Spock3, Testican-3, Mus musculus

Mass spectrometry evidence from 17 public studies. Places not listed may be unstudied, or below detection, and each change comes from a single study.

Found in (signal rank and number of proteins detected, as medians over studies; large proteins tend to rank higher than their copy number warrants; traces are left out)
cerebrospinal fluid | rank 360 of 1500 (6 studies, 330 to 400)
cortical neurons | rank 1700 of 6600 (2 studies, 1700 to 1800)
primary neurons | rank 2200 of 9200 (1 study)
striatum | rank 3700 of 7700 (2 studies, 3400 to 4100)
cerebral cortex | rank 3600 of 6300 (1 study)
brain | rank 5200 of 8400 (4 studies, 3500 to 5800)

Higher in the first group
trametinib plus nintedanib (7 days) vs untreated, in secreted proteins in concentrated culture supernatant of mouse 9091 pancreatic cancer cells: quantified only in 9091 day 7 (n=3)

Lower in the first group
A30P alpha-synuclein transgenic vs wild type, at 18 months of age, in cerebrospinal fluid of mice: 2-fold (n=6)
18 months vs 3 months of age, A30P transgenic, in cerebrospinal fluid of mice: 1.6-fold (n=6)